## Small molecules in tail muscle of a very small rainbow trout (Oncorhynchus mykiss)

Tail meat, mostly skeletal muscle, from a very small rainbow trout was extracted and analysed by liquid chromatography with tandem mass spectrometry. Compounds were named by matching fragment spectra to reference libraries, so only a handful of the metabolites present are identified.

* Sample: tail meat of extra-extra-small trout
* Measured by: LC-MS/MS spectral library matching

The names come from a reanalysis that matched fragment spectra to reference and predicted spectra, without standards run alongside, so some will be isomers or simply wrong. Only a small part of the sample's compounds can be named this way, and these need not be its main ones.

* 3-Methylhistidine
* Anserine
* Tryptophan
* Tyrosine

Anserine and 3-methylhistidine are both methylated histidine derivatives characteristic of skeletal muscle. 3-Methylhistidine arises from methylated histidine residues in actin and myosin, and anserine is a muscle dipeptide that is especially plentiful in fish.